Title: Vitis vinifera Bet v I/Major latex protein domain-containing protein (VIT_01s0026g00570)

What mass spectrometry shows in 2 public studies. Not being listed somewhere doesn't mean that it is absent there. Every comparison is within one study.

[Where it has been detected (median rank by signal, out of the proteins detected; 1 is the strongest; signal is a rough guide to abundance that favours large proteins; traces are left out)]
berry mesocarp — no. 250 of 1400 (1 study)
young leaf (Vitis vinifera with Grapevine red blotch virus) — no. 340 of 2400 (1 study)
leaf petiole — no. 660 of 3900 (1 study)
leaf petiole (Vitis vinifera with Grapevine red blotch virus) — no. 830 of 4000 (1 study)
young leaf — no. 850 of 2400 (1 study)
leaf (Vitis vinifera with Grapevine red blotch virus) — no. 2000 of 3000 (1 study)

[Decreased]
berry mesocarp of Niagara Rosada grapevine; veraison vs pre-veraison: 6.1× (n=3)
berry mesocarp of Niagara Rosada grapevine; post-veraison vs pre-veraison: 9.7× (n=3)